# GTPase Der (der) in Helicobacter pylori

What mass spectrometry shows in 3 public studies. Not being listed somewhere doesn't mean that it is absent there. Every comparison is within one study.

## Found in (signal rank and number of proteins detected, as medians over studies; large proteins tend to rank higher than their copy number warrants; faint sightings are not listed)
cultured cells [rank 620 of 1100 (3 studies, 610 to 1000)]

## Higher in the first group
trypsin shaving vs no trypsin, 10 min, unfixed cells [shaving supernatant of live Helicobacter pylori strain J99 cells]: 3.9× (n=4)
trypsin shaving vs no trypsin, 20 min, unfixed cells [shaving supernatant of live Helicobacter pylori strain J99 cells]: 3.2× (n=4)
trypsin shaving vs no trypsin, 30 min, unfixed cells [shaving supernatant of live Helicobacter pylori strain J99 cells]: 4.8× (n=4)
trypsin shaving vs no trypsin, 10 min, PFA-fixed cells [shaving supernatant of live Helicobacter pylori strain J99 cells]: 5.2× (n=4); this study has 2 more such comparisons